# Rattus norvegicus ATP-dependent zinc metalloprotease YME1L1 (LOC108348078)

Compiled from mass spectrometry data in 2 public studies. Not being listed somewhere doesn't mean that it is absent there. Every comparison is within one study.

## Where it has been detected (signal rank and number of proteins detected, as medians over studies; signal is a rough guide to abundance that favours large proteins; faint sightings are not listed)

* Sertoli cells | #1900 of 4400 (1 study)
* spermatocytes | #2400 of 4300 (1 study)
* neurointermediate lobe of pituitary | #3600 of 7000 (1 study)